Proteome of large (~100 nm) extracellular vesicles from human seminal plasma of vasectomized men (1 to 320 of 2240)

Extracellular vesicles were isolated from pooled seminal plasma of healthy vasectomized men, which removes contributions from the testis and epididymis. Vesicles were collected on a sucrose cushion and then split by upward flotation in a sucrose density gradient into a larger (~100 nm) and a smaller (~50 nm) population. This page covers the larger population, identified on immunoblots by HSP70, annexin A1 and CD47. Vesicles in seminal plasma come mostly from prostate epithelium and are often called prostasomes.

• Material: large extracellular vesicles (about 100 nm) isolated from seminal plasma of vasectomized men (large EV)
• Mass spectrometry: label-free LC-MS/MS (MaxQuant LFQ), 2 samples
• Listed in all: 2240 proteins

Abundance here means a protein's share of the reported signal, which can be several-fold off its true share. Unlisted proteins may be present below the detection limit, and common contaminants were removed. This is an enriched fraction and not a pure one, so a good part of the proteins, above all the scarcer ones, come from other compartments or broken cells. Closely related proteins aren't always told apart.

1. Prostatic acid phosphatase (ACP3); 2.2%
2. Creatine kinase B-type (CKB); 2.2%
3. Neprilysin (MME); 1.7%
4. Sorbitol dehydrogenase (SORD); 1.7%
5. Annexin A1 (ANXA1); 1.7%
6. Prostate-specific antigen (KLK3); 1.4%
7. Isocitrate dehydrogenase [NADP] cytoplasmic (IDH1); 1.3%
8. Semenogelin-2 (SEMG2); 1.2%
9. Semenogelin-1 (SEMG1); 1.2%
10. Peptidyl-prolyl cis-trans isomerase A (PPIA); 1.1%
11. Actin, cytoplasmic 2 (ACTG1); 1.1%
12. Heat shock 70 kDa protein 1B (HSPA1B/HSPA1A); 1.1%
13. Triosephosphate isomerase (TPI1); 1%
14. Fructose-bisphosphate aldolase A (ALDOA); 1%
15. Cytosolic non-specific dipeptidase (CNDP2); 1%
16. Pyruvate kinase PKM (PKM); 0.91%
17. Phosphoglycerate kinase 1 (PGK1); 0.89%
18. Phosphatidylethanolamine-binding protein 1 (PEBP1); 0.85%
19. Heat shock cognate 71 kDa protein (HSPA8); 0.85%
20. Elongation factor 1-alpha 1 (EEF1A1/EEF1A1P5); 0.83%
21. Tubulin beta-4B chain (TUBB4B); 0.8%
22. Glyceraldehyde-3-phosphate dehydrogenase (GAPDH); 0.79%
23. Heat shock protein beta-1 (HSPB1); 0.76%
24. Peroxiredoxin-1 (PRDX1); 0.76%
25. Alpha-enolase (ENO1); 0.72%
26. Annexin A2 (ANXA2/ANXA2P2); 0.71%
27. Myosin-9 (MYH9); 0.7%
28. cAMP-dependent protein kinase type II-alpha regulatory subunit (PRKAR2A); 0.7%
29. Cofilin-1 (CFL1); 0.67%
30. 14-3-3 protein zeta/delta (YWHAZ); 0.66%
31. Heat shock protein HSP 90-alpha (HSP90AA1); 0.64%
32. Fatty acid synthase (FASN); 0.64%
33. Annexin A5 (ANXA5); 0.64%
34. Protein-glutamine gamma-glutamyltransferase 4 (TGM4); 0.59%
35. Melanophilin (MLPH); 0.59%
36. Programmed cell death 6-interacting protein (PDCD6IP); 0.56%
37. 14-3-3 protein sigma (SFN); 0.56%
38. Transitional endoplasmic reticulum ATPase (VCP); 0.54%
39. D-3-phosphoglycerate dehydrogenase (PHGDH); 0.53%
40. Aminopeptidase N (ANPEP); 0.53%
41. Lactoylglutathione lyase (GLO1); 0.52%
42. Synaptotagmin-like protein 1 (SYTL1); 0.52%
43. Kinesin heavy chain isoform 5C (KIF5C); 0.52%
44. Tubulin alpha-1B chain (TUBA1B); 0.5%
45. Parkinson disease protein 7 (PARK7); 0.49%
46. Adenosine 5'-monophosphoramidase HINT1 (HINT1); 0.48%
47. 14-3-3 protein epsilon (YWHAE); 0.48%
48. Rab GDP dissociation inhibitor beta (GDI2); 0.47%
49. Protein Niban 1 (NIBAN1); 0.47%
50. Annexin A3 (ANXA3); 0.47%
51. Transforming acidic coiled-coil-containing protein 2 (TACC2); 0.45%
52. Synaptotagmin-like protein 4 (SYTL4); 0.45%
53. Elongation factor 2 (EEF2); 0.44%
54. Brain acid soluble protein 1 (BASP1); 0.43%
55. Peroxiredoxin-6 (PRDX6); 0.41%
56. Aldo-keto reductase family 1 member A1 (AKR1A1); 0.41%
57. Kinesin-1 heavy chain (KIF5B); 0.39%
58. Heat shock protein HSP 90-beta (HSP90AB1); 0.39%
59. Macrophage migration inhibitory factor (MIF); 0.38%
60. Profilin-1 (PFN1); 0.38%
61. N-acetylneuraminate-9-phosphate synthase (NANS); 0.36%
62. Phospholipase A2, membrane associated (PLA2G2A); 0.36%
63. Phosphoglycerate mutase 1 (PGAM1); 0.36%
64. Glutathione S-transferase P (GSTP1); 0.35%
65. Ubiquitin-like modifier-activating enzyme 1 (UBA1); 0.35%
66. Ezrin (EZR); 0.35%
67. Peroxiredoxin-2 (PRDX2); 0.34%
68. Protein S100-A11 (S100A11); 0.34%
69. Superoxide dismutase [Cu-Zn] (SOD1); 0.31%
70. Guanine nucleotide-binding protein G(I)/G(S)/G(T) subunit beta-1 (GNB1); 0.31%
71. Spermine synthase (SMS); 0.31%
72. Alcohol dehydrogenase class-3 (ADH5); 0.3%
73. 2',3'-cyclic-nucleotide 3'-phosphodiesterase (CNP); 0.3%
74. Glutamate carboxypeptidase 2 (FOLH1); 0.3%
75. 14-3-3 protein theta (YWHAQ); 0.29%
76. Ras-related protein Rab-3D (RAB3D); 0.29%
77. Transforming protein RhoA (RHOA); 0.29%
78. Protein NDRG1 (NDRG1); 0.29%
79. Acyl-CoA-binding protein (DBI); 0.29%
80. Calmodulin-3 (CALM3/CALM2/CALM1); 0.28%
81. Ras-related protein Rab-3B (RAB3B); 0.28%
82. Rho GDP-dissociation inhibitor 1 (ARHGDIA); 0.28%
83. Malate dehydrogenase, cytoplasmic (MDH1); 0.28%
84. Golgi-associated plant pathogenesis-related protein 1 (GLIPR2); 0.27%
85. CD177 antigen (CD177); 0.27%
86. Protein DOP1B (DOP1B); 0.27%
87. Coronin-1B (CORO1B); 0.26%
88. Clusterin (CLU); 0.26%
89. Kinesin light chain 2 (KLC2); 0.25%
90. Filamin-B (FLNB); 0.25%
91. Peroxiredoxin-5, mitochondrial (PRDX5); 0.25%
92. L-xylulose reductase (DCXR); 0.25%
93. Cell division control protein 42 homolog (CDC42); 0.24%
94. Acetyl-CoA acetyltransferase, cytosolic (ACAT2); 0.24%
95. Synaptic vesicle membrane protein VAT-1 homolog (VAT1); 0.24%
96. N(G),N(G)-dimethylarginine dimethylaminohydrolase 1 (DDAH1); 0.23%
97. 14-3-3 protein gamma (YWHAG); 0.23%
98. UMP-CMP kinase (CMPK1); 0.23%
99. Ras-related protein Rab-27B (RAB27B); 0.23%
100. Ribonuclease inhibitor (RNH1); 0.23%
101. Carbonyl reductase [NADPH] 1 (CBR1); 0.23%
102. S-formylglutathione hydrolase (ESD); 0.23%
103. Ras-related protein Ral-B (RALB); 0.23%
104. Chloride intracellular channel protein 1 (CLIC1); 0.22%
105. ADP-ribosyl cyclase/cyclic ADP-ribose hydrolase 1 (CD38); 0.22%
106. Bifunctional epoxide hydrolase 2 (EPHX2); 0.22%
107. Kinesin light chain 4 (KLC4); 0.21%
108. Cytoplasmic dynein 1 heavy chain 1 (DYNC1H1); 0.21%
109. Ubiquitin-ribosomal protein eS31 fusion protein (RPS27A); 0.21%
110. Adipogenesis regulatory factor (ADIRF); 0.2%
111. UDP-glucose 6-dehydrogenase (UGDH); 0.2%
112. Beta-microseminoprotein (MSMB); 0.2%
113. Guanine nucleotide-binding protein G(I)/G(S)/G(T) subunit beta-2 (GNB2); 0.2%
114. Myosin light polypeptide 6 (MYL6); 0.19%
115. Talin-1 (TLN1); 0.19%
116. 4-trimethylaminobutyraldehyde dehydrogenase (ALDH9A1); 0.19%
117. Protein kinase C and casein kinase substrate in neurons protein 2 (PACSIN2); 0.18%
118. Ras-related protein Rab-11B (RAB11B/RAB11A); 0.18%
119. Annexin A4 (ANXA4); 0.18%
120. Alpha-actinin-4 (ACTN4); 0.18%
121. Gamma-soluble NSF attachment protein (NAPG); 0.17%
122. 14 kDa phosphohistidine phosphatase (PHPT1); 0.17%
123. ATP-citrate synthase (ACLY); 0.17%
124. Adenylyl cyclase-associated protein 1 (CAP1); 0.17%
125. CD59 glycoprotein (CD59); 0.17%
126. Cytosol aminopeptidase (LAP3); 0.16%
127. Stress-induced-phosphoprotein 1 (STIP1); 0.16%
128. Annexin A6 (ANXA6); 0.16%
129. Kallikrein-2 (KLK2); 0.16%
130. Hsc70-interacting protein (ST13/ST13P5); 0.16%
131. Ras-related protein Rap-1b (RAP1B/RAP1BL); 0.16%
132. Destrin (DSTN); 0.16%
133. Carboxypeptidase M (CPM); 0.16%
134. DCC-interacting protein 13-beta (APPL2); 0.15%
135. Transmembrane protease serine 2 (TMPRSS2); 0.15%
136. Alanine--tRNA ligase, cytoplasmic (AARS1); 0.15%
137. Galectin-3 (LGALS3); 0.15%
138. Glutathione hydrolase 1 proenzyme (GGT1/GGT3P); 0.15%
139. Perilipin-3 (PLIN3); 0.15%
140. WD repeat-containing protein 1 (WDR1); 0.14%
141. EH domain-containing protein 1 (EHD1); 0.14%
142. Cytoskeleton-associated protein 5 (CKAP5); 0.14%
143. Fructose-1,6-bisphosphatase 1 (FBP1); 0.14%
144. Neuroblast differentiation-associated protein AHNAK (AHNAK); 0.14%
145. Dihydropteridine reductase (QDPR); 0.14%
146. Ester hydrolase C11orf54 (C11orf54); 0.14%
147. Adenosylhomocysteinase (AHCY); 0.14%
148. GLOD4; 0.14%
149. T-complex protein 1 subunit gamma (CCT3); 0.14%
150. Specifically androgen-regulated gene protein (SARG); 0.14%
151. 14-3-3 protein beta/alpha (YWHAB); 0.14%
152. T-complex protein 1 subunit beta (CCT2); 0.14%
153. Retinaldehyde dehydrogenase 3 (ALDH1A3); 0.13%
154. Heme-binding protein 2 (HEBP2); 0.13%
155. Poly(rC)-binding protein 1 (PCBP1); 0.13%
156. Ras-related protein Rab-1A (RAB1A); 0.13%
157. Prostate stem cell antigen (PSCA); 0.13%
158. Lysosome-associated membrane glycoprotein 1 (LAMP1); 0.13%
159. V-type proton ATPase catalytic subunit A (ATP6V1A); 0.13%
160. Translationally-controlled tumor protein (TPT1); 0.13%
161. Annexin A11 (ANXA11); 0.12%
162. V-type proton ATPase subunit B, brain isoform (ATP6V1B2); 0.12%
163. Ras-related protein Rab-7a (RAB7A); 0.12%
164. Toll-interacting protein (TOLLIP); 0.12%
165. Alpha-soluble NSF attachment protein (NAPA); 0.12%
166. Syntaxin-binding protein 2 (STXBP2); 0.12%
167. Ubiquitin carboxyl-terminal hydrolase 5 (USP5); 0.12%
168. Phosphoacetylglucosamine mutase (PGM3); 0.12%
169. Vesicle-associated membrane protein 8 (VAMP8); 0.12%
170. Prostasin (PRSS8); 0.12%
171. Glucose-6-phosphate isomerase (GPI); 0.12%
172. Thioredoxin (TXN); 0.12%
173. Ubiquitin carboxyl-terminal hydrolase 14 (USP14); 0.12%
174. Carboxypeptidase E (CPE); 0.12%
175. F-actin-capping protein subunit alpha-1 (CAPZA1); 0.12%
176. SEC14-like protein 2 (SEC14L2); 0.12%
177. Plastin-2 (LCP1); 0.12%
178. Serine/threonine-protein phosphatase 2A 65 kDa regulatory subunit A alpha isoform (PPP2R1A); 0.12%
179. Transketolase (TKT); 0.12%
180. Breast carcinoma-amplified sequence 1 (BCAS1); 0.12%
181. Protein phosphatase 1 regulatory subunit 7 (PPP1R7); 0.12%
182. Tropomyosin alpha-4 chain (TPM4); 0.12%
183. Voltage-dependent calcium channel subunit alpha-2/delta-1 (CACNA2D1); 0.11%
184. Peptidyl-prolyl cis-trans isomerase FKBP4 (FKBP4); 0.11%
185. Nucleoside diphosphate kinase (NME1-NME2); 0.11%
186. TOM1-like protein 2 (TOM1L2); 0.11%
187. Tubulin-specific chaperone A (TBCA); 0.11%
188. EF-hand calcium-binding domain-containing protein 4B (CRACR2A); 0.11%
189. Eukaryotic translation initiation factor 5A-1 (EIF5A/EIF5A2/EIF5AL1); 0.11%
190. Ras-related protein Rab-27A (RAB27A); 0.11%
191. Neurofilament heavy polypeptide (NEFH); 0.11%
192. Myoferlin (MYOF); 0.11%
193. Tandem C2 domains nuclear protein (TC2N); 0.11%
194. T-complex protein 1 subunit epsilon (CCT5); 0.11%
195. Putative protein-lysine deacylase ABHD14B (ABHD14B); 0.1%
196. Kunitz-type protease inhibitor 1 (SPINT1); 0.1%
197. BAR/IMD domain-containing adapter protein 2 (BAIAP2); 0.1%
198. Peptidyl-prolyl cis-trans isomerase FKBP1A (FKBP1A); 0.1%
199. Macrophage-capping protein (CAPG); 0.1%
200. Bifunctional purine biosynthesis protein ATIC (ATIC); 0.1%
201. EH domain-containing protein 4 (EHD4); 0.1%
202. Ras GTPase-activating-like protein IQGAP1 (IQGAP1); 0.1%
203. Tubulin beta-8 chain (TUBB8); 0.1%
204. F-actin-capping protein subunit beta (CAPZB); 0.1%
205. Actin, alpha skeletal muscle (ACTA1/ACTC1/ACTG2/…); 0.1%
206. Heme-binding protein 1 (HEBP1); 0.1%
207. Neutrophil defensin 3 (DEFA3/DEFA1); 0.1%
208. Serpin B6 (SERPINB6); 0.098%
209. Rab GDP dissociation inhibitor alpha (GDI1); 0.098%
210. PDZ and LIM domain protein 5 (PDLIM5); 0.097%
211. T-complex protein 1 subunit zeta (CCT6A); 0.097%
212. Cystatin-B (CSTB); 0.097%
213. Calcyphosin (CAPS); 0.095%
214. Proteasome subunit alpha type-1 (PSMA1); 0.095%
215. Flavin reductase (NADPH) (BLVRB); 0.095%
216. Na(+)/H(+) exchange regulatory cofactor NHE-RF1 (NHERF1); 0.094%
217. Platelet-activating factor acetylhydrolase IB subunit alpha2 (PAFAH1B2); 0.094%
218. L-lactate dehydrogenase B chain (LDHB); 0.093%
219. Thioredoxin domain-containing protein 17 (TXNDC17); 0.091%
220. CD9 antigen (CD9); 0.091%
221. Thiosulfate:glutathione sulfurtransferase (TSTD1); 0.09%
222. Ketimine reductase mu-crystallin (CRYM); 0.09%
223. Aminopeptidase B (RNPEP); 0.09%
224. Clathrin heavy chain 1 (CLTC); 0.09%
225. START domain-containing protein 10 (STARD10); 0.089%
226. Unconventional myosin-Vc (MYO5C); 0.089%
227. Fructose-bisphosphate aldolase C (ALDOC); 0.088%
228. Charged multivesicular body protein 4b (CHMP4B); 0.087%
229. Alpha-aminoadipic semialdehyde dehydrogenase (ALDH7A1); 0.087%
230. Actin-related protein 3 (ACTR3); 0.087%
231. Tumor protein D52 (TPD52); 0.086%
232. T-complex protein 1 subunit theta (CCT8); 0.086%
233. Catechol O-methyltransferase (COMT); 0.085%
234. Target of Myb1 membrane trafficking protein (TOM1); 0.084%
235. Pterin-4-alpha-carbinolamine dehydratase (PCBD1); 0.084%
236. Fatty acid-binding protein 5 (FABP5); 0.083%
237. Zinc-alpha-2-glycoprotein (AZGP1); 0.083%
238. Lipoma-preferred partner (LPP); 0.083%
239. Xaa-Pro aminopeptidase 1 (XPNPEP1); 0.082%
240. D-dopachrome decarboxylase (DDT/DDTL); 0.082%
241. Synaptotagmin-7 (SYT7); 0.081%
242. Adenine phosphoribosyltransferase (APRT); 0.081%
243. V-type proton ATPase subunit E 1 (ATP6V1E1); 0.08%
244. Profilin-2 (PFN2); 0.079%
245. A-kinase anchor protein 12 (AKAP12); 0.078%
246. Protein Niban 2 (NIBAN2); 0.078%
247. SLAIN motif-containing protein 2 (SLAIN2); 0.077%
248. Ras-related protein Rab-2A (RAB2A); 0.077%
249. Asparagine--tRNA ligase, cytoplasmic (NARS1); 0.077%
250. Uncharacterized protein KIAA0513 (KIAA0513); 0.077%
251. Ras and EF-hand domain-containing protein (RASEF); 0.076%
252. Nicotinamide phosphoribosyltransferase (NAMPT); 0.076%
253. Aflatoxin B1 aldehyde reductase member 2 (AKR7A2); 0.075%
254. Transgelin-2 (TAGLN2); 0.075%
255. Myotrophin (MTPN); 0.075%
256. 6-phosphogluconate dehydrogenase, decarboxylating (PGD); 0.074%
257. Src substrate cortactin (CTTN); 0.074%
258. BAR/IMD domain-containing adapter protein 2-like 1 (BAIAP2L1); 0.073%
259. Staphylococcal nuclease domain-containing protein 1 (SND1); 0.072%
260. Tubulin beta chain (TUBB); 0.072%
261. Omega-amidase NIT2 (NIT2); 0.072%
262. Ras-related C3 botulinum toxin substrate 1 (RAC1); 0.072%
263. Protein-L-isoaspartate(D-aspartate) O-methyltransferase (PCMT1); 0.071%
264. Dynactin subunit 2 (DCTN2); 0.071%
265. Fibronectin (FN1); 0.07%
266. STE20-like serine/threonine-protein kinase (SLK); 0.07%
267. CD2-associated protein (CD2AP); 0.07%
268. Triokinase/FMN cyclase (TKFC); 0.07%
269. 6-phosphogluconolactonase (PGLS); 0.069%
270. Probable phospholipid-transporting ATPase IIA (ATP9A); 0.069%
271. Ras-related protein Rab-5C (RAB5C); 0.068%
272. Heat shock 70 kDa protein 4 (HSPA4); 0.068%
273. Semaphorin-3C (SEMA3C); 0.067%
274. Neural proliferation differentiation and control protein 1 (NPDC1); 0.067%
275. Ras-related protein Rab-14 (RAB14); 0.066%
276. Glycogen phosphorylase, brain form (PYGB); 0.066%
277. Ras-related protein Rab-6A (RAB6A); 0.065%
278. Nephronectin (NPNT); 0.065%
279. Albumin (ALB); 0.065%
280. Prostaglandin reductase 1 (PTGR1); 0.064%
281. Charged multivesicular body protein 5 (CHMP5); 0.064%
282. Guanine nucleotide-binding protein G(i) subunit alpha-3 (GNAI3); 0.064%
283. Shootin-1 (SHTN1); 0.063%
284. Guanine nucleotide-binding protein G(s) subunit alpha isoforms short (GNAS); 0.063%
285. Rho-related GTP-binding protein RhoC (RHOC); 0.063%
286. Ras-related protein Rab-1B (RAB1B); 0.063%
287. V-type proton ATPase subunit G 1 (ATP6V1G1); 0.063%
288. Disintegrin and metalloproteinase domain-containing protein 9 (ADAM9); 0.063%
289. Microtubule-associated protein RP/EB family member 1 (MAPRE1); 0.063%
290. Vacuolar protein sorting-associated protein 28 homolog (VPS28); 0.062%
291. Ras-related protein Rab-13 (RAB13); 0.062%
292. Phospholipid hydroperoxide glutathione peroxidase GPX4 (GPX4); 0.061%
293. Heat shock 70 kDa protein 6 (HSPA6/HSPA7); 0.06%
294. Proteasome subunit alpha type-6 (PSMA6); 0.06%
295. Kinesin-like protein KIF13B (KIF13B); 0.059%
296. Ubiquitin-conjugating enzyme E2 L3 (UBE2L3/UBE2L5); 0.059%
297. Calpain-1 catalytic subunit (CAPN1); 0.058%
298. Glutathione peroxidase 1 (GPX1); 0.058%
299. Protein unc-13 homolog B (UNC13B); 0.058%
300. Guanine nucleotide-binding protein G(i) subunit alpha-2 (GNAI2); 0.058%
301. Polyunsaturated fatty acid lipoxygenase ALOX15B (ALOX15B); 0.058%
302. Proteasome subunit alpha type-7 (PSMA7); 0.058%
303. Glyoxylate reductase/hydroxypyruvate reductase (GRHPR); 0.058%
304. Proteasome activator complex subunit 2 (PSME2); 0.057%
305. Putative hydrolase DDAH2 (DDAH2); 0.057%
306. Synaptosomal-associated protein 23 (SNAP23); 0.057%
307. Family with sequence similarity 177 member A1 (FAM177A1); 0.056%
308. Trifunctional purine biosynthetic protein adenosine-3 (GART); 0.056%
309. Proteasome activator complex subunit 1 (PSME1); 0.056%
310. Vinculin (VCL); 0.056%
311. Puromycin-sensitive aminopeptidase (NPEPPS); 0.056%
312. Vesicle-fusing ATPase (NSF); 0.056%
313. Glutathione synthetase (GSS); 0.055%
314. T-complex protein 1 subunit alpha (TCP1); 0.055%
315. cAMP-dependent protein kinase catalytic subunit alpha (PRKACA); 0.054%
316. Drebrin-like protein (DBNL); 0.054%
317. C-1-tetrahydrofolate synthase, cytoplasmic (MTHFD1); 0.054%
318. Dynein light chain roadblock-type 1 (DYNLRB1); 0.053%
319. Glutathione S-transferase theta-1 (GSTT1); 0.053%
320. L-lactate dehydrogenase A chain (LDHA); 0.053%

Prostate secretory proteins such as prostatic acid phosphatase, PSA (KLK3) and transglutaminase 4 rank near the top. Alongside them sit neprilysin, annexins, HSP70 and a broad set of glycolytic enzymes (triosephosphate isomerase, aldolase A, pyruvate kinase, GAPDH, enolase), which suggests a vesicle carrying much cytosol. Semenogelins, the main coagulum proteins of semen, also appear and probably reflect co-isolated seminal fluid protein.